**Canis lupus ITGA2 – Integrin subunit alpha 2**

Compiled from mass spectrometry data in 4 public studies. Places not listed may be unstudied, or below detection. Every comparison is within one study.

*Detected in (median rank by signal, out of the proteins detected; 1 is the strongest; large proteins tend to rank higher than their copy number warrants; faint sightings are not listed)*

- endothelial colony-forming cells: rank 940 of 7200 (1 study)
- SI-6 cells (Canis lupus familiaris with Influenza A virus): rank 410 of 1300 (1 study)
- MDCK cells (Canis lupus familiaris with Influenza A virus): rank 420 of 1300 (1 study)

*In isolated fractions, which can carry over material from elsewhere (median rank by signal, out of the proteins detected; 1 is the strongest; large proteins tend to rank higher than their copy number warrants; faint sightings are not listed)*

- MDCK cells, extracellular vesicles: rank 100 of 780 (1 study)
- dog uterine stromal cells, extracellular vesicles: rank 460 of 2200 (1 study)